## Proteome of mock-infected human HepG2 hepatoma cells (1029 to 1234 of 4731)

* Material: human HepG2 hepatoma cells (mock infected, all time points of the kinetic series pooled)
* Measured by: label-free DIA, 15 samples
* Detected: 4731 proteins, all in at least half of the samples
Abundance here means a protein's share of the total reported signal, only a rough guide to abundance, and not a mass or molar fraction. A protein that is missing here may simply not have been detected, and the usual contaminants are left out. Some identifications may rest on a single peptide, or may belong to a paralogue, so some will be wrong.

PDHB: 0.015%; TBC1D8B: 0.015%; PSMD6: 0.015%; HNRNPUL1: 0.015%; SFN: 0.015%; CPD: 0.015%; EMC7: 0.015%; NUP205: 0.015%; AARS1: 0.015%; SEC62: 0.015%; FAM3C: 0.015%; SLC25A10: 0.015%.
HIBCH: 0.015%; NSUN4: 0.015%; PLBD2: 0.015%; YARS1: 0.015%; SAP18: 0.015%; LYZ: 0.015%; PNPT1: 0.015%; NUP98: 0.015%; EXOSC10: 0.015%; NOL11: 0.015%; APOA4: 0.015%, detected in 14 of 15; MRPS15: 0.015%.
GALNS: 0.015%; AP2M1: 0.015%; NDUFA12: 0.015%; ZFR: 0.015%; NT5DC3: 0.015%; MINPP1: 0.015%; LARS2: 0.015%; RPL38: 0.015%; UTP3: 0.015%; ARL1: 0.015%; TAPBP: 0.015%; TUBA4B: 0.015%.
MFN2: 0.015%; BANF1: 0.015%; DHRS1: 0.015%; IBA57: 0.015%; MAK16: 0.015%; FUBP1: 0.015%; MTHFD2: 0.015%; MPP1: 0.015%; CSTB: 0.015%; SLC25A24: 0.015%; PSMA2: 0.015%; NDUFAB1: 0.015%.
ISOC1: 0.015%; RAB10: 0.015%; NOL6: 0.015%; USO1: 0.015%; ERH: 0.015%; SPR: 0.014%; SLC35B2: 0.014%; RPLP1: 0.014%; NFS1: 0.014%; PSMB1: 0.014%; CMC2: 0.014%; ABHD12: 0.014%.
TXNDC11: 0.014%; RHOT2: 0.014%; NAT10: 0.014%; MRTO4: 0.014%; ATAD1: 0.014%; ERAP1: 0.014%; CLPB: 0.014%; FIS1: 0.014%; EPRS1: 0.014%; NOC2L: 0.014%; PLA2G12B: 0.014%; MRPL46: 0.014%.
DMGDH: 0.014%; HNRNPF: 0.014%; RNASET2: 0.014%; MACF1: 0.014%; PDIA5: 0.014%; NDUFA9: 0.014%; MAT1A: 0.014%; MRPL15: 0.014%; PRMT1: 0.014%; LGALS3: 0.014%; PDCD6IP: 0.014%; PSMC4: 0.014%.
TXNRD1: 0.014%; GLA: 0.014%; ZNF512B: 0.014%; ANXA4: 0.014%; DDX56: 0.014%; PLD3: 0.014%; RPS15A: 0.014%; MTHFD1L: 0.014%; UGT1A3: 0.014%; FAM169A: 0.014%; RPS4X: 0.014%; MRPS14: 0.014%.
SNRPD3: 0.014%; SLC22A3: 0.014%, detected in 13 of 15; CPSF2: 0.014%; FDPS: 0.014%; PABPN1: 0.014%; TXNDC17: 0.014%; PSMD13: 0.014%; JUP: 0.014%; SARS2: 0.014%; FMO5: 0.014%; RAVER1: 0.014%; ATP13A1: 0.014%.
GRSF1: 0.014%; NDUFAF7: 0.014%; PSMA4: 0.014%; FABP1: 0.014%, detected in 14 of 15; SRRT: 0.014%; ADAM10: 0.014%; STRBP: 0.014%; GPAA1: 0.014%; CAPNS1: 0.014%; MAIP1: 0.014%; PEPD: 0.014%; TLN1: 0.014%.
VPS35: 0.014%; AMT: 0.014%; PDCD5: 0.014%; NAGPA: 0.014%; PSMC3: 0.014%; DHRS4: 0.014%; SCPEP1: 0.014%; PTGES3: 0.014%; ACAD8: 0.014%; MRPS28: 0.014%; ENDOD1: 0.013%; COPB2: 0.013%.
CLYBL: 0.013%; MXRA7: 0.013%; DPEP1: 0.013%; FASTKD5: 0.013%; PPP1CC: 0.013%; CORO1C: 0.013%; ERLIN1: 0.013%; UQCC2: 0.013%; USP39: 0.013%; RBM27: 0.013%; UTP18: 0.013%; SLC7A5: 0.013%.
RPS24: 0.013%; YIPF3: 0.013%; CHCHD1: 0.013%; PEX10: 0.013%; TMEM43: 0.013%; RCC1L: 0.013%; SNRNP70: 0.013%; NUP160: 0.013%; FOXRED1: 0.013%; FAM210B: 0.013%; P4HA2: 0.013%; ARL8B: 0.013%.
OXER1: 0.013%, detected in 14 of 15; RBM25: 0.013%; POLR2C: 0.013%; CLPX: 0.013%; CREG1: 0.013%; RMND1: 0.013%; HSPB1: 0.013%; MRPL16: 0.013%; GNL3: 0.013%; MRPS16: 0.013%; YWHAH: 0.013%; ITPR2: 0.013%.
YWHAQ: 0.013%; UQCR10: 0.013%; ROCK2: 0.013%; SPRYD4: 0.013%; TMX2: 0.013%; LDHD: 0.013%; DARS2: 0.013%; ETF1: 0.013%; GLG1: 0.013%; LYRM7: 0.013%; APOL2: 0.013%; GALNT2: 0.013%.
CDC42: 0.013%; SEPTIN9: 0.013%; KARS1: 0.013%; MTIF2: 0.013%; HMOX1: 0.013%; TIMM8B: 0.013%; SOD1: 0.013%; GRHPR: 0.013%; ELMOD2: 0.013%; TES: 0.013%; GCAT: 0.013%; HSP90AB2P: 0.013%, detected in 14 of 15.
FAM91A1: 0.013%; ATP6V1F: 0.013%; NUP214: 0.013%; RPS18: 0.013%; AMBP: 0.013%; GOLT1B: 0.013%; NDUFB1: 0.013%; RPS27: 0.013%; EPDR1: 0.013%; CPNE1: 0.013%; ACAA1: 0.013%; NUBPL: 0.013%.
FARP1: 0.013%; GSS: 0.013%.